**Pseudomonas putida KT2440 whole-cell proteome after 0.5 µM PQQ added at culture start [1-186 of 373]**

Pseudomonas putida KT2440 was grown with 0.5 µM pyrroloquinoline quinone (PQQ) added at the start of culture and compared with vehicle (DMSO) cultures. PQQ is the redox cofactor of periplasmic quinoprotein dehydrogenases. In pseudomonads the best known of these is glucose dehydrogenase, which feeds glucose into the gluconate route. Extra PQQ can therefore shift carbon metabolism and not only act as a binding ligand.

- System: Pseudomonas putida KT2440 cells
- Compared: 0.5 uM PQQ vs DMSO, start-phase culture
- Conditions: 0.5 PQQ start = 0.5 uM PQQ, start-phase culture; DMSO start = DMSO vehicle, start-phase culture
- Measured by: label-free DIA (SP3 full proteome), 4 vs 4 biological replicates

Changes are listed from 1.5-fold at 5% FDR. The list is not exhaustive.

Of 3719 proteins compared, 111 were higher and 262 lower in “0.5 PQQ start” than in “DMSO start”.

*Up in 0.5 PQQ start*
gene,protein,fold,replicates agreeing
PP_4631,Antibiotic biosynthesis monooxygenase,6.1-fold,4/4
scpC,Propionyl-CoA:succinate CoA transferase,4.3-fold,4/4
PP_3788,Non-ribosomal peptide synthetase,3.4-fold,4/4
PP_3777,Methyltransferase domain-containing protein,3.3-fold,4/4
PP_2732,Cryptochrome/photolyase family protein,3.1-fold,3/3
PP_0563,Response regulator,3-fold,4/4
PP_2486,"NADH-dependent flavin oxidoreductase, Oye family",3-fold,4/4
PP_0136,Inhibitor of vertebrate lysozyme,2.9-fold,4/4
syrB,Syringomycin biosynthesis enzyme 2,2.9-fold,4/4
lysA-I,Diaminopimelate decarboxylase,2.8-fold,4/4
PP_1793,"Glycosyl transferase, group 2 family protein",2.6-fold,4/4
PP_5096,Factor involved in shape determination,2.5-fold,4/4
PP_3699,Uncharacterized protein,2.5-fold,4/4
PP_5274,DUF1127 domain-containing protein,2.4-fold,4/4
pilQ,Type 4 pili biogenesis protein,2.4-fold,4/4
tauD,Alpha-ketoglutarate-dependent taurine dioxygenase,2.3-fold,4/4
PP_2722,Hemerythrin-like domain-containing protein,2.3-fold,4/4
PP_5562,Uncharacterized protein,2.3-fold,4/4
PP_3707,DUF6602 domain-containing protein,2.2-fold,4/4
glgA,Glycogen synthase,2.2-fold,4/4
PP_1749,GNAT family acetyltransferase,2.2-fold,4/4
PP_0910,Cytochrome c domain-containing protein,2.2-fold,4/4
PP_2340,Fe-S protein,2.1-fold,4/4
PP_3781,Oxygen-independent Coproporphyrinogen III oxidase family protein,2.1-fold,4/4
PP_4018,"Acetyltransferase, GNAT family",2.1-fold,4/4
pvdH,Diaminobutyrate-2-oxoglutarate transaminase,2.1-fold,4/4
gdhA,Glutamate dehydrogenase,2.1-fold,4/4
dctP,"TRAP dicarboxylate transporter, DctP subunit",2-fold,4/4
PP_5463,Uncharacterized protein,2-fold,4/4
yhdF,Uncharacterized oxidoreductase YhdF,2-fold,4/4
nfnB,"6,7-dihydropteridine reductase",2-fold,4/4
PP_3032,DNA-binding protein Roi-related protein,2-fold,2/2
mltB,Membrane-bound lytic murein transglycosylase B,2-fold,4/4
phaG,(R)-3-hydroxydecanoyl-ACP:CoA transacylase,2-fold,4/4
PP_3259,Acyl-CoA dehydrogenase-related protein,2-fold,4/4
PP_1789,"Hydrolase, haloacid dehalogenase-like family",1.9-fold,4/4
PP_0201,YbaK/aminoacyl-tRNA synthetase-associated domain-containing protein,1.9-fold,4/4
ligD,DNA ligase (ATP),1.9-fold,4/4
PP_3784,Endoribonuclease L-PSP,1.9-fold,4/4
PP_0496,Sodium/alanine symporter,1.9-fold,4/4
PP_3258,Acetylglucosaminylphosphatidylinositol deacetylase,1.9-fold,4/4
rfbC,"dTDP-4-dehydrorhamnose 3,5-epimerase",1.9-fold,4/4
PP_5596,Uncharacterized protein,1.9-fold,4/4
PP_1792,"Glycosyl transferase, group 2 family protein",1.9-fold,4/4
lldP,L-lactate permease,1.9-fold,4/4
cobP,Bifunctional adenosylcobalamin biosynthesis protein,1.9-fold,4/4
PP_5470,Lipoprotein,1.9-fold,4/4
yedA,"Amino acid exporter for phenylalanine, threonine",1.9-fold,4/4
asnB,Asparagine synthetase,1.9-fold,4/4
PP_0657,"Amino acid ABC transporter, periplasmic amino acid-binding protein",1.9-fold,4/4
PP_0664,Homoserine dehydrogenase,1.9-fold,4/4
PP_2236,Hydrolase of the alpha/beta superfamily,1.9-fold,4/4
PP_3720,NAD(P)H quinone oxidoreductase,1.8-fold,4/4
PP_5516,Uncharacterized protein,1.8-fold,4/4
PP_2372,Periplasmic sugar-binding protein,1.8-fold,4/4
PP_5488,Uncharacterized protein,1.8-fold,4/4
dppA-I,Dipeptide ABC transporter-periplasmic binding protein,1.8-fold,4/4
PP_0319,Cell division protein ZapA,1.8-fold,4/4
PP_0251,Phosphatidic acid phosphatase type 2/haloperoxidase domain-containing protein,1.8-fold,4/4
PP_3779,"Transcriptional regulator, LysR family",1.8-fold,4/4
PP_4100,"Transcriptional regulator, Cro/CI family",1.8-fold,4/4
PP_5495,Uncharacterized protein,1.8-fold,4/4
PP_3219,Alkansulfonate monooxygenase,1.8-fold,4/4
PP_4887,DUF2867 domain-containing protein,1.8-fold,4/4
PP_0670,"Transporter, bile acid/Na+ symporter family",1.8-fold,4/4
cobH,Precorrin-8X methylmutase,1.7-fold,4/4
PP_1921,Restriction endonuclease type IV Mrr domain-containing protein,1.7-fold,4/4
PP_4959,Diguanylate cyclase,1.7-fold,4/4
gtsC,"Mannose/glucose ABC transporter, permease protein",1.7-fold,4/4
PP_1928,protein-tyrosine-phosphatase,1.7-fold,4/4
rpmH,Large ribosomal subunit protein bL34,1.7-fold,4/4
proP,Osmosensory proline/betaine/H+ permease,1.7-fold,4/4
PP_2103,Uncharacterized protein,1.7-fold,4/4
PP_3639,Alkylhydroperoxidase AhpD domain protein,1.7-fold,4/4
xenB,Xenobiotic reductase B,1.7-fold,4/4
ku,Non-homologous end joining protein Ku,1.7-fold,4/4
PP_3131,Ligase,1.6-fold,4/4
PP_5323,"Peptidase, M23/M37 family",1.6-fold,4/4
PP_0616,"Branched-chain amino acid ABC transporter, ATP binding protein",1.6-fold,4/4
nikE,Nickel import ATP-binding protein NikE,1.6-fold,4/4
sahR,Transcriptional regulator of methionine metabolism,1.6-fold,4/4
PP_4362,HPt domain-containing protein,1.6-fold,4/4
pvdQ,Acyl-homoserine lactone acylase PvdQ,1.6-fold,4/4
recJ,Single-stranded-DNA-specific exonuclease RecJ,1.6-fold,4/4
PP_3267,Clp protease,1.6-fold,4/4
PP_4146,"Peptide ABC transporter, periplamic peptide-binding protein",1.6-fold,4/4

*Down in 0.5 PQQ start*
gene,name,fold,replicates agreeing
mgtC,Protein MgtC,20-fold,4/4
PP_2791,Aminoglycoside phosphotransferase,8-fold,4/4
hmgA,"Homogentisate 1,2-dioxygenase",7.5-fold,4/4
phhA,Phenylalanine-4-hydroxylase,7-fold,4/4
benC,"Benzoate 1,2-dioxygenase electron transfer component",6.7-fold,4/4
mmsA-II,Methylmalonate-semialdehyde dehydrogenase,6.6-fold,4/4
hpd,4-hydroxyphenylpyruvate dioxygenase,6.5-fold,4/4
PP_2793,Acyl-CoA dehydrogenase family protein,6.5-fold,4/4
acoB,"Acetoin:2,6-dichlorophenolindophenol oxidoreductase subunit beta",6-fold,4/4
atoA,3-oxoadipate CoA-transferase,5.9-fold,4/4
bkdAA,2-oxoisovalerate dehydrogenase subunit alpha,5.5-fold,4/4
atoB,3-oxoadipate CoA-transferase,4.8-fold,4/4
citN,Citrate transporter,4.6-fold,4/4
paaK,Phenylacetate-coenzyme A ligase,4.6-fold,4/4
mucA,Sigma factor AlgU negative regulatory protein,4.4-fold,4/4
PP_1418,Tricarboxylate transport protein TctC,4.3-fold,4/4
acoA,"Acetoin:2,6-dichlorophenolindophenol oxidoreductase subunit alpha",3.9-fold,2/2
dctA,C4-dicarboxylate transport protein,3.9-fold,4/4
kguK,2-ketogluconokinase,3.8-fold,4/4
PP_4770,DUF2076 domain-containing protein,3.6-fold,4/4
PP_1091,Leucyl-tRNA synthetase,3.6-fold,4/4
PP_2794,"Oxidoreductase, short chain dehydrogenase/reductase family",3.5-fold,3/3
PP_0683,Cation transporter,3.4-fold,2/2
mmsB,3-hydroxyisobutyrate dehydrogenase,3.4-fold,4/4
PP_2875,Uncharacterized protein,3.3-fold,3/3
bkdAB,"Branched-chain alpha-keto acid dehydrogenase complex, beta subunit",3.3-fold,4/4
hmgC,Maleylacetoacetate isomerase,3.2-fold,4/4
phhB,Pterin-4-alpha-carbinolamine dehydratase,3.2-fold,4/4
yqeF,Acetyl-CoA acetyltransferase,3.2-fold,4/4
PP_2646,DUF2493 domain-containing protein,3.2-fold,4/4
PP_0367,Pyrroloquinoline quinone biosynthesis protein PqqE,3.2-fold,2/2
PP_4556,SnoaL-like domain-containing protein,3.1-fold,4/4
bkdB,Dihydrolipoamide acetyltransferase component of pyruvate dehydrogenase complex,3.1-fold,4/4
liuC,Methylglutaconyl-CoA hydratase,3.1-fold,4/4
hmgB,fumarylacetoacetase,3-fold,4/4
betX,Choline / betaine / carnitine ABC transporter-substrate binding protein BetX,3-fold,4/4
urtA,"Urea ABC transporter, periplasmic protein",2.9-fold,4/4
acoC,Dihydrolipoyllysine-residue acetyltransferase component of acetoin cleaving system,2.9-fold,3/3
PP_4605,"Transcriptional regulator, AraC family",2.9-fold,4/4
iscS-II,cysteine desulfurase,2.8-fold,4/4
PP_2712,Uncharacterized protein,2.8-fold,4/4
PP_3153,Carboxypeptidase regulatory-like domain-containing protein,2.8-fold,4/4
lpdV,Dihydrolipoyl dehydrogenase,2.8-fold,4/4
PP_5319,Lipoprotein,2.8-fold,4/4
PP_2213,Acyl-CoA synthetase,2.8-fold,4/4
catA-II,"catechol 1,2-dioxygenase",2.8-fold,4/4
PP_1662,Uncharacterized protein,2.6-fold,2/2
PP_0546,Sigma-54 dependent transcriptional regulator,2.6-fold,3/3
ivd,Isovaleryl-CoA dehydrogenase,2.6-fold,4/4
yajD,Endonuclease,2.6-fold,3/3
mccB,Methylcrotonyl-CoA carboxylase biotin-containing subunit beta,2.6-fold,4/4
urtB,Urea ABC transporter,2.5-fold,4/4
acd,Short-chain acyl-CoA dehydrogenase,2.5-fold,4/4
gltI,Glutamate / aspartate ABC transporter-periplasmic binding protein,2.4-fold,4/4
PP_5329,Phosphate-binding protein,2.4-fold,4/4
aphA,Acetylpolyamine aminohydrolase,2.4-fold,4/4
PP_3608,"Transcriptional regulator, LysR family",2.4-fold,4/4
PP_2003,Lipoprotein,2.4-fold,4/4
glnK,Activator of NRII(GlnL/NtrB) phosphatase,2.3-fold,4/4
paaJ,3-oxoadipyl-CoA thiolase,2.3-fold,4/4
PP_0541,"Acetyltransferase, GNAT family",2.3-fold,4/4
PP_2745,Universal stress protein family,2.3-fold,4/4
PP_3008,Lipoprotein,2.3-fold,4/4
PP_3697,Uncharacterized protein,2.3-fold,3/3
PP_1839,DUF1902 domain-containing protein,2.3-fold,4/4
mccA,Methylcrotonyl-CoA carboxylase biotin-containing subunit alpha,2.3-fold,4/4
flgD,Basal-body rod modification protein FlgD,2.3-fold,4/4
PP_3444,Glyoxalase family protein,2.3-fold,4/4
PP_2215,Acetyl-CoA acetyltransferase,2.3-fold,4/4
PP_4867,"Branched-chain amino acid ABC transporter, periplasmic amino acid-binding protein (BraC-like)",2.3-fold,4/4
betA-I,Choline dehydrogenase,2.2-fold,4/4
PP_2020,Lipoprotein,2.2-fold,4/4
PP_3814,"Polyamine ABC transporter, periplasmic polyamine-binding protein",2.2-fold,4/4
PP_5732,Metal-binding protein,2.2-fold,4/4
PP_0412,"Polyamine ABC transporter, periplasmic polyamine-binding protein",2.2-fold,4/4
agmR,Glycerol metabolism activator,2.2-fold,3/3
yhdW,Amino-acid ABC transporter-binding protein YhdW,2.2-fold,4/4
PP_2666,Rhodanese domain-containing protein,2.2-fold,2/2
PP_2345,PepSY domain-containing protein,2.2-fold,4/4
PP_4063,Long-chain-fatty-acid-CoA ligase,2.2-fold,4/4
PP_0354,CBS domain protein,2.2-fold,4/4
PP_3081,YbhB/YbcL family Raf kinase inhibitor-like protein,2.2-fold,4/4
cusF,Probable exported copper efflux protein,2.2-fold,4/4
mcoA,Mn(II) copper oxidase A,2.2-fold,4/4
pstS,Phosphate-binding protein PstS,2.1-fold,4/4
livK,Branched-chain amino acids ABC transporter-periplasmic leucine binding subunit,2.1-fold,4/4
PP_0153,DUF1127 domain-containing protein,2.1-fold,3/3

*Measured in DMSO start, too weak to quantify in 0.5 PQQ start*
gene,name,replicates detected
PP_2795,AMP-binding domain protein,4/4
PP_2792,DUF6285 domain-containing protein,4/4
actP-II,Acetate permease,4/4
bdhA,"2,3-butanediol dehydrogenase",4/4
paaA,"Ring 1,2-phenylacetyl-CoA epoxidase alpha subunit",4/4
paaC,"Ring 1,2-phenylacetyl-CoA epoxidase beta subunit",4/4
paaE,"Ring 1,2-phenylacetyl-CoA epoxidase, reductase subunit",4/4
benR,BenABC operon transcriptional activator,4/4
PP_0313,Electron transfer flavoprotein beta subunit,4/4
paaF,Enoyl-CoA hydratase-isomerase,4/4
PP_0556,Acetoin catabolism protein,4/4
paaY,Detoxifying thioesterase of the phenylacetate degradation pathway,4/4
paaI,Hydroxyphenylacetyl-CoA thioesterase,4/4

Several catabolic pathways are lower or not detected with PQQ: phenylacetate degradation (the Paa enzymes), benzoate degradation (BenC and its activator BenR), phenylalanine and tyrosine breakdown (PhhA, Hpd, HmgA, HmgC), branched-chain keto-acid catabolism (BkdAA, BkdAB, MmsA-II, MmsB) and acetoin use (AcoA, AcoB, BdhA). In pseudomonads these pathways are typically held under catabolite repression. The proteins that rise include a non-ribosomal peptide synthetase cluster (PP_3777, PP_3788, SyrB) and the pyoverdine enzyme PvdH.